NEXN (Nexilin) in Sus scrofa [A0A287B906]

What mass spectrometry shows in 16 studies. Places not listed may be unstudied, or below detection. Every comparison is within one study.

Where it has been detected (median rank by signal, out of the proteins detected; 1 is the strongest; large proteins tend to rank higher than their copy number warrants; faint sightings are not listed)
- skeletal muscle — #140 of 780 (1 study)
- right ventricle — #460 of 5000 (1 study)
- left ventricle — #490 of 5000 (1 study)
- lung — #570 of 4600 (1 study)
- heart — #460 of 2400 (1 study)
- left atrium — #700 of 5200 (1 study)
- lung upper lobe — #540 of 2900 (1 study)
- right atrium — #720 of 5200 (1 study)
- lung lower lobe — #560 of 3200 (1 study)
- fermented sausage (Sus scrofa with Lactococcus lactis) — #490 of 1900 (1 study)
- lung — #810 of 4200 (2 studies, 670 to 960)
- heart — #480 of 1400 (1 study)
- heart left ventricle — #660 of 2400 (2 studies, 530 to 800)
- skeletal muscle — #690 of 1900 (2 studies, 510 to 860)
- longissimus dorsi muscle — #1200 of 5100 (1 study)
- anterior pituitary cells — #1400 of 6400 (1 study)
- artery — #970 of 2100 (1 study)
- airway leukocytes — #1100 of 2400 (1 study)
- endometrium — #1700 of 5100 (1 study)

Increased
- 6 months vs 0 months old, large-body Lijiang pigs — longissimus dorsi muscle of large-body Lijiang pigs — 1.9x (n=3)